## Macaca mulatta TTC38 (Tetratricopeptide repeat protein 38)

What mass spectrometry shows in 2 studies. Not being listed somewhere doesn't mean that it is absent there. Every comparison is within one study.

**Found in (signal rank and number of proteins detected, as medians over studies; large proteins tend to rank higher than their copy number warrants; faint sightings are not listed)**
- ileocecum  rank 800 of 5300 (1 study)
- seminal plasma  rank 590 of 1600 (1 study)
- pancreas  rank 1400 of 5300 (1 study)
- kidney  rank 1700 of 5900 (1 study)
- liver  rank 2500 of 4900 (1 study)
- skin of back  rank 2700 of 5300 (1 study)
- facial skin  rank 2300 of 3400 (1 study)
- carotid artery  rank 2700 of 4500 (1 study)
- femoral artery  rank 2400 of 3500 (1 study)
- duodenum  rank 3400 of 5900 (1 study)